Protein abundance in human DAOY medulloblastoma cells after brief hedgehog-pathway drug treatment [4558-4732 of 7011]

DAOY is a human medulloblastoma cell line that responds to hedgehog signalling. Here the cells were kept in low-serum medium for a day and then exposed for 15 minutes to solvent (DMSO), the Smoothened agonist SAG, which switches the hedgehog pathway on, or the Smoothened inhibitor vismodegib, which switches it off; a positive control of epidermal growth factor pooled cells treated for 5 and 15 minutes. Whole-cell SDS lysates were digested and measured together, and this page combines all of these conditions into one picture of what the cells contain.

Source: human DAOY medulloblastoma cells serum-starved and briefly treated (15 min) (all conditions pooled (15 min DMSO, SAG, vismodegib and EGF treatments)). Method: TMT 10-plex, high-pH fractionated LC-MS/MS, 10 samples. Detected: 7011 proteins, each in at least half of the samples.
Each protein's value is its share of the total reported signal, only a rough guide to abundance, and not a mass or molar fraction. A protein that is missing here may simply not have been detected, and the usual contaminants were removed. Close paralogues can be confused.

4558. VIP36-like protein (LMAN2L) [Q9H0V9] | 32 ppm
4559. Ubiquitin carboxyl-terminal hydrolase 47 (USP47) [Q96K76] | 32 ppm
4560. UDP-N-acetylhexosamine pyrophosphorylase-like protein 1 (UAP1L1) [Q3KQV9] | 32 ppm
4561. Cytoplasmic protein NCK2 (NCK2) [O43639] | 32 ppm
4562. Long-chain fatty acid transport protein 3 (SLC27A3) [Q5K4L6] | 32 ppm
4563. Coiled-coil domain-containing protein 106 (CCDC106) [Q9BWC9] | 32 ppm
4564. Ras-related protein Rab-2B (RAB2B) [Q8WUD1] | 32 ppm
4565. General transcription factor IIH subunit 2 (GTF2H2) [Q13888] | 32 ppm
4566. Intraflagellar transport protein 172 homolog (IFT172) [Q9UG01] | 32 ppm
4567. Vacuolar protein sorting-associated protein 4A (VPS4A) [Q9UN37] | 32 ppm
4568. Mesoderm-specific transcript homolog protein (MEST) [Q5EB52] | 32 ppm
4569. DnaJ homolog subfamily C member 17 (DNAJC17) [Q9NVM6] | 32 ppm
4570. Arf-GAP with SH3 domain, ANK repeat and PH domain-containing protein 3 (ASAP3) [Q8TDY4] | 32 ppm
4571. Di-N-acetylchitobiase (CTBS) [Q01459] | 32 ppm
4572. Protein disulfide isomerase CRELD2 (CRELD2) [Q6UXH1] | 32 ppm
4573. Transcription elongation factor, mitochondrial (TEFM) [Q96QE5] | 32 ppm
4574. Transcription factor Gibbin (AHDC1) [Q5TGY3] | 32 ppm
4575. RNA polymerase II-associated protein 1 (RPAP1) [Q9BWH6] | 32 ppm
4576. SAGA-associated factor 29 (SGF29) [Q96ES7] | 32 ppm
4577. Cilia- and flagella-associated protein 36 (CFAP36) [Q96G28] | 32 ppm
4578. Dynactin subunit 5 (DCTN5) [Q9BTE1] | 32 ppm
4579. rRNA methyltransferase 1, mitochondrial (MRM1) [Q6IN84] | 32 ppm
4580. Tubulin alpha-1C chain (TUBA1C) [Q9BQE3] | 32 ppm
4581. Carboxypeptidase M (CPM) [P14384] | 32 ppm
4582. Small ribosomal subunit protein uS11m (MRPS11) [P82912] | 32 ppm
4583. NAD(P)H oxidoreductase RTN4IP1, mitochondrial (RTN4IP1) [Q8WWV3] | 32 ppm
4584. Serine/threonine-protein kinase A-Raf (ARAF) [P10398] | 32 ppm
4585. Protein O-linked-mannose beta-1,4-N-acetylglucosaminyltransferase 2 (POMGNT2) [Q8NAT1] | 32 ppm
4586. Transcription factor ETV6 (ETV6) [P41212] | 32 ppm
4587. M-phase phosphoprotein 6 (MPHOSPH6) [Q99547] | 32 ppm
4588. Regulator of G-protein signaling 10 (RGS10) [O43665] | 32 ppm
4589. MAX gene-associated protein (MGA) [Q8IWI9] | 32 ppm
4590. Proto-oncogene tyrosine-protein kinase Src (SRC) [P12931] | 32 ppm
4591. Mitochondrial inner membrane m-AAA protease component paraplegin (SPG7) [Q9UQ90] | 32 ppm
4592. PMS1 protein homolog 1 (PMS1) [P54277] | 32 ppm
4593. Valine--tRNA ligase, mitochondrial (VARS2) [Q5ST30] | 32 ppm
4594. NAD-dependent protein deacylase sirtuin-6 (SIRT6) [Q8N6T7] | 32 ppm
4595. Small nuclear ribonucleoprotein-associated protein N (SNRPN) [P63162] | 32 ppm
4596. Ragulator complex protein LAMTOR1 (LAMTOR1) [Q6IAA8] | 32 ppm
4597. Collagen alpha-2(V) chain (COL5A2) [P05997] | 31 ppm
4598. Protein canopy homolog 4 (CNPY4) [Q8N129] | 31 ppm
4599. Mitochondrial fission regulator 1-like (MTFR1L) [Q9H019] | 31 ppm
4600. Rhotekin (RTKN) [Q9BST9] | 31 ppm
4601. Pre-mRNA-splicing factor 18 (PRPF18) [Q99633] | 31 ppm
4602. Testis-expressed protein 13C (TEX13C) [A0A0J9YWL9] | 31 ppm
4603. 5-taurinomethyluridine-[tRNA] synthase subunit GTPB3, mitochondrial (GTPBP3) [Q969Y2] | 31 ppm
4604. DnaJ homolog subfamily B member 2 (DNAJB2) [P25686] | 31 ppm
4605. Large ribosomal subunit protein uL4m (MRPL4) [Q9BYD3] | 31 ppm
4606. Ras-related protein Rab-23 (RAB23) [Q9ULC3] | 31 ppm
4607. Histone lysine demethylase PHF8 (PHF8) [Q9UPP1] | 31 ppm
4608. Tetratricopeptide repeat protein 17 (TTC17) [Q96AE7] | 31 ppm
4609. Protein HGH1 homolog (HGH1) [Q9BTY7] | 31 ppm
4610. ZZ-type zinc finger-containing protein 3 (ZZZ3) [Q8IYH5] | 31 ppm
4611. Protein transport protein Sec24B (SEC24B) [O95487] | 31 ppm
4612. Syndetin (VPS50) [Q96JG6] | 31 ppm
4613. HIRA-interacting protein 3 (HIRIP3) [Q9BW71] | 31 ppm
4614. Formin-like protein 1 (FMNL1) [O95466] | 31 ppm
4615. Vacuolar protein sorting-associated protein 8 homolog (VPS8) [Q8N3P4] | 31 ppm
4616. Phosphatidate cytidylyltransferase, mitochondrial (TAMM41) [Q96BW9] | 31 ppm
4617. MIF4G domain-containing protein (MIF4GD) [A9UHW6] | 31 ppm
4618. Casein kinase I isoform delta (CSNK1D) [P48730] | 31 ppm
4619. Zinc finger C2HC domain-containing protein 1A (ZC2HC1A) [Q96GY0] | 31 ppm
4620. Lymphocyte antigen 75 (LY75) [O60449] | 31 ppm
4621. EH domain-binding protein 1-like protein 1 (EHBP1L1) [Q8N3D4] | 31 ppm
4622. Protein GOLM2 (GOLM2) [Q6P4E1] | 31 ppm
4623. Apoptosis-stimulating of p53 protein 2 (TP53BP2) [Q13625] | 31 ppm
4624. Protein-lysine N-trimethyltransferase SMYD5 (SMYD5) [Q6GMV2] | 31 ppm
4625. Cytochrome c oxidase assembly factor 5 (COA5) [Q86WW8] | 31 ppm
4626. Elongator complex protein 6 (ELP6) [Q0PNE2] | 31 ppm
4627. Tetratricopeptide repeat protein 7B (TTC7B) [Q86TV6] | 31 ppm
4628. ELMO domain-containing protein 2 (ELMOD2) [Q8IZ81] | 31 ppm
4629. Serine/threonine-protein kinase 24 (STK24) [Q9Y6E0] | 31 ppm
4630. FH1/FH2 domain-containing protein 1 (FHOD1) [Q9Y613] | 31 ppm
4631. Male-specific lethal 1 homolog (MSL1) [Q68DK7] | 31 ppm
4632. Beta-2-syntrophin (SNTB2) [Q13425] | 31 ppm
4633. Kinesin-like protein KIF1B (KIF1B) [O60333] | 31 ppm
4634. Protein unc-13 homolog B (UNC13B) [O14795] | 31 ppm
4635. Shiftless antiviral inhibitor of ribosomal frameshifting protein (SHFL) [Q9NUL5] | 31 ppm
4636. Ankyrin-3 (ANK3) [Q12955] | 31 ppm
4637. Peroxisomal biogenesis factor 3 (PEX3) [P56589] | 31 ppm
4638. Clathrin coat assembly protein AP180 (SNAP91) [O60641] | 31 ppm
4639. Mitogen-activated protein kinase kinase kinase 20 (MAP3K20) [Q9NYL2] | 31 ppm
4640. tRNA (cytidine(32)/guanosine(34)-2'-O)-methyltransferase (FTSJ1) [Q9UET6] | 31 ppm
4641. Endoplasmic reticulum membrane protein complex subunit 7 (EMC7) [Q9NPA0] | 31 ppm
4642. Transcription regulator protein BACH1 (BACH1) [O14867] | 31 ppm
4643. Protein phosphatase Slingshot homolog 3 (SSH3) [Q8TE77] | 31 ppm
4644. Epimerase family protein SDR39U1 (SDR39U1) [Q9NRG7] | 31 ppm
4645. Nectin-2 (NECTIN2) [Q92692] | 31 ppm
4646. Ribonucleoside-diphosphate reductase subunit M2 B (RRM2B) [Q7LG56] | 31 ppm
4647. [F-actin]-monooxygenase MICAL3 (MICAL3) [Q7RTP6] | 31 ppm
4648. EPM2A-interacting protein 1 (EPM2AIP1) [Q7L775] | 31 ppm
4649. Gamma-tubulin complex component 3 (TUBGCP3) [Q96CW5] | 31 ppm
4650. Zinc finger protein 281 (ZNF281) [Q9Y2X9] | 31 ppm
4651. E3 ubiquitin-protein transferase MAEA (MAEA) [Q7L5Y9] | 31 ppm
4652. BTB/POZ domain-containing protein 1 (BTBD1) [Q9H0C5] | 31 ppm
4653. RNA-binding protein 33 (RBM33) [Q96EV2] | 31 ppm
4654. Protein kinase C theta type (PRKCQ) [Q04759] | 31 ppm
4655. Solute carrier family 35 member F6 (SLC35F6) [Q8N357] | 31 ppm
4656. Oxidation resistance protein 1 (OXR1) [Q8N573] | 31 ppm
4657. Ras-related protein R-Ras (RRAS) [P10301] | 31 ppm
4658. Syntaxin-2 (STX2) [P32856] | 31 ppm
4659. TLC domain-containing protein 3A (TLCD3A) [Q8TBR7] | 31 ppm
4660. Peflin (PEF1) [Q9UBV8] | 31 ppm
4661. Probable ATP-dependent RNA helicase DDX28 (DDX28) [Q9NUL7] | 31 ppm
4662. Selenide, water dikinase 2 (SEPHS2) [Q99611] | 31 ppm
4663. Nucleoplasmin-3 (NPM3) [O75607] | 31 ppm
4664. Ribonuclease H2 subunit C (RNASEH2C) [Q8TDP1] | 31 ppm
4665. Thiamine-triphosphatase (THTPA) [Q9BU02] | 31 ppm
4666. Guided entry of tail-anchored proteins factor 1 (GET1) [O00258] | 31 ppm
4667. Attractin (ATRN) [O75882] | 30 ppm
4668. Intraflagellar transport protein 140 homolog (IFT140) [Q96RY7] | 30 ppm
4669. DNA excision repair protein ERCC-5 (ERCC5) [P28715] | 30 ppm
4670. Muscleblind-like protein 2 (MBNL2) [Q5VZF2] | 30 ppm
4671. Tyrosine-protein kinase JAK1 (JAK1) [P23458] | 30 ppm
4672. Actin-related protein 5 (ACTR5) [Q9H9F9] | 30 ppm
4673. Serine/threonine-protein phosphatase PP1-gamma catalytic subunit (PPP1CC) [P36873] | 30 ppm
4674. Polycomb complex protein BMI-1 (BMI1) [P35226] | 30 ppm
4675. Zinc finger protein 740 (ZNF740) [Q8NDX6] | 30 ppm
4676. BRCA1-A complex subunit Abraxas 1 (ABRAXAS1) [Q6UWZ7] | 30 ppm
4677. E3 ubiquitin-protein ligase TRIM41 (TRIM41) [Q8WV44] | 30 ppm
4678. Estradiol 17-beta-dehydrogenase 11 (HSD17B11) [Q8NBQ5] | 30 ppm
4679. N-acetylglucosamine-1-phosphotransferase subunits alpha/beta (GNPTAB) [Q3T906] | 30 ppm
4680. Adhesion G protein-coupled receptor E5 (ADGRE5) [P48960] | 30 ppm
4681. Major prion protein (PRNP) [P04156] | 30 ppm
4682. Glycosyltransferase 8 domain-containing protein 1 (GLT8D1) [Q68CQ7] | 30 ppm
4683. Nucleolar complex protein 4 homolog (NOC4L) [Q9BVI4] | 30 ppm
4684. Centromere protein C (CENPC) [Q03188] | 30 ppm
4685. NAD-dependent protein deacetylase sirtuin-3, mitochondrial (SIRT3) [Q9NTG7] | 30 ppm
4686. Ras-related protein Rab-22A (RAB22A) [Q9UL26] | 30 ppm
4687. EEF1A lysine methyltransferase 4 (EEF1AKMT4) [P0DPD7] | 30 ppm
4688. Retinitis pigmentosa 9 protein (RP9) [Q8TA86] | 30 ppm
4689. DNA polymerase subunit gamma-1 (POLG) [P54098] | 30 ppm
4690. Breast cancer metastasis-suppressor 1-like protein (BRMS1L) [Q5PSV4] | 30 ppm
4691. Kinesin heavy chain isoform 5A (KIF5A) [Q12840] | 30 ppm
4692. Ataxin-7-like protein 3B (ATXN7L3B) [Q96GX2] | 30 ppm
4693. Myc-associated zinc finger protein (MAZ) [P56270] | 30 ppm
4694. Acylphosphatase-2 (ACYP2) [P14621] | 30 ppm
4695. Solute carrier family 12 member 4 (SLC12A4) [Q9UP95] | 30 ppm
4696. Inactive rhomboid protein 2 (RHBDF2) [Q6PJF5] | 30 ppm
4697. Plakophilin-3 (PKP3) [Q9Y446] | 30 ppm
4698. Mitochondrial mRNA pseudouridine synthase RPUSD3 (RPUSD3) [Q6P087] | 30 ppm
4699. La-related protein 4B (LARP4B) [Q92615] | 30 ppm
4700. Transmembrane and coiled-coil domains protein 1 (TMCC1) [O94876] | 30 ppm
4701. Golgi reassembly-stacking protein 1 (GORASP1) [Q9BQQ3] | 30 ppm
4702. Serine protease HTRA2, mitochondrial (HTRA2) [O43464] | 30 ppm
4703. Glutaredoxin-1 (GLRX) [P35754] | 30 ppm
4704. Protein UXT (UXT) [Q9UBK9] | 30 ppm
4705. Protein kinase C iota type (PRKCI) [P41743] | 30 ppm
4706. Rho GTPase-activating protein 5 (ARHGAP5) [Q13017] | 30 ppm
4707. Protein CASC3 (CASC3) [O15234] | 30 ppm
4708. Docking protein 1 (DOK1) [Q99704] | 30 ppm
4709. Glutathione peroxidase 1 (GPX1) [P07203] | 30 ppm
4710. E3 ubiquitin-protein ligase UBR3 (UBR3) [Q6ZT12] | 30 ppm
4711. 5-formyltetrahydrofolate cyclo-ligase (MTHFS) [P49914] | 30 ppm
4712. Ribokinase (RBKS) [Q9H477] | 30 ppm
4713. Integrator complex subunit 9 (INTS9) [Q9NV88] | 30 ppm
4714. Condensin-2 complex subunit D3 (NCAPD3) [P42695] | 30 ppm
4715. AP-2 complex subunit sigma (AP2S1) [P53680] | 30 ppm
4716. Protein deacetylase HDAC6 (HDAC6) [Q9UBN7] | 30 ppm
4717. Actin-related protein 8 (ACTR8) [Q9H981] | 30 ppm
4718. Protein NDRG1 (NDRG1) [Q92597] | 30 ppm
4719. Vacuolar protein sorting-associated protein 37B (VPS37B) [Q9H9H4] | 30 ppm
4720. Dynactin subunit 6 (DCTN6) [O00399] | 30 ppm
4721. Intraflagellar transport protein 43 homolog (IFT43) [Q96FT9] | 30 ppm
4722. Stromal interaction molecule 2 (STIM2) [Q9P246] | 30 ppm
4723. Alpha-1,3/1,6-mannosyltransferase ALG2 (ALG2) [Q9H553] | 30 ppm
4724. Ensconsin (MAP7) [Q14244] | 30 ppm
4725. Protein transport protein Sec61 subunit alpha isoform 1 (SEC61A1) [P61619] | 30 ppm
4726. AP-1 complex subunit sigma-1A (AP1S1) [P61966] | 30 ppm
4727. Chondroitin sulfate glucuronyltransferase (CHPF2) [Q9P2E5] | 30 ppm
4728. Cell division cycle protein 20 homolog (CDC20) [Q12834] | 30 ppm
4729. Zinc finger ZZ-type and EF-hand domain-containing protein 1 (ZZEF1) [O43149] | 30 ppm
4730. Cytoplasmic tRNA 2-thiolation protein 2 (CTU2) [Q2VPK5] | 30 ppm
4731. Serine/threonine-protein phosphatase 2A 55 kDa regulatory subunit B delta isoform (PPP2R2D) [Q66LE6] | 30 ppm
4732. KICSTOR complex protein kaptin (KPTN) [Q9Y664] | 30 ppm